Title: Oryctolagus cuniculus 75 kDa glucose-regulated protein (HSPA9) [G1SRF7]

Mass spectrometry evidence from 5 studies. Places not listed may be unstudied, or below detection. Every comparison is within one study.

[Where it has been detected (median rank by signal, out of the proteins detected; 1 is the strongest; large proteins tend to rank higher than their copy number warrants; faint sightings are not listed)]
  heart left ventricle | #44 of 4300 (1 study)
  liver | #170 of 800 (3 studies, 140 to 420)
  liver (Oryctolagus cuniculus with Rabbit haemorrhagic disease virus) | #530 of 1200 (1 study)

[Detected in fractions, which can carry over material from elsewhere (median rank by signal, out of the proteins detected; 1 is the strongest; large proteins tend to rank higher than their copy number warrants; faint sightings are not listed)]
  sperm, membranes | #130 of 680 (1 study)